== RHTO_02139 – Fatty acid synthase subunit alpha, fungi type in Rhodotorula toruloides ==

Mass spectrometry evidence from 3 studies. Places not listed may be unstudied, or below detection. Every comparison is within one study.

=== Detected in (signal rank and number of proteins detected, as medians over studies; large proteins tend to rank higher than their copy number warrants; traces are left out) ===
* cultured cells  #530 of 2800 (3 studies, 20 to 910)

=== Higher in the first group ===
* 120 h stationary phase vs 48 h exponential phase [Rhodotorula toruloides cells grown on xylose in batch bioreactors]: 2.2-fold (n=3)
* adapted strain with 20 mmol/L H2O2 (171 h) vs parental strain without H2O2 (168 h), both in late stationary phase [Rhodotorula toruloides cells grown on xylose in batch bioreactors]: 2.1-fold (n=3)